GSP1 – GTP-binding nuclear protein, Candida albicans

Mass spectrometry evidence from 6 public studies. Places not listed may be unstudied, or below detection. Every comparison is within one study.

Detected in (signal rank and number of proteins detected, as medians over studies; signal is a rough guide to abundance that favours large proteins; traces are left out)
* cultured cells | #270 of 3400 (4 studies, 22 to 560)
* bone marrow-derived macrophages (Mus musculus with Candida albicans) | #1400 of 9300 (1 study)

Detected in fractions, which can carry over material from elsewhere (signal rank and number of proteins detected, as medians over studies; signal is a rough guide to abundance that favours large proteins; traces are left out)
* cultured cells, mitochondria | #280 of 2000 (1 study)